## CRYBB3 (Beta-crystallin B3) in Bos taurus

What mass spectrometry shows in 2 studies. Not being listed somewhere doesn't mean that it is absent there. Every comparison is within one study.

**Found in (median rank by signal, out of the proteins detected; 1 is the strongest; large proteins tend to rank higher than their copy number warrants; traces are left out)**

- vitreous humor  #130 of 1200 (1 study)

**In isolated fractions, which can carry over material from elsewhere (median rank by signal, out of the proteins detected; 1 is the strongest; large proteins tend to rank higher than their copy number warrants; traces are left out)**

- lens cortex, soluble fraction  #6 of 710 (1 study)
- lens cortex, insoluble fraction  #15 of 1200 (1 study)

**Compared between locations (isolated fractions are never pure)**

- insoluble fraction of lens cortex fiber cells from bovine lenses | outer cortex region 2 vs inner cortex | 2.1-fold lower (n=4)